# Putative zinc metalloprotease YwhC (ywhC), Bacillus subtilis

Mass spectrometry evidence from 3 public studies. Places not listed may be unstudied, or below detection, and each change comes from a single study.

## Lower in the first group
Bacillus subtilis PY79 wild-type cells; 3% ethanol (60 min) vs untreated: quantified only in WT untreated (n=3)
Bacillus subtilis PY79 cells with clean deletion of rsbRA-rsbS and all other stressosome components; 3% ethanol (60 min) vs untreated, in stressosome deletion strain: quantified only in Deletion untreated (n=3)
Bacillus subtilis cultures grown in LB medium at 37 °C; 30 min at 54 °C vs before heat shock, wild type: 2.1x (n=3)
Bacillus subtilis cultures grown in LB medium at 37 °C; 60 min at 54 °C vs before heat shock, wild type: 2x (n=3)
pellicle biofilm of Bacillus subtilis NCIB 3610; 20 h vs 8 h of biofilm growth: 1.9x (n=3)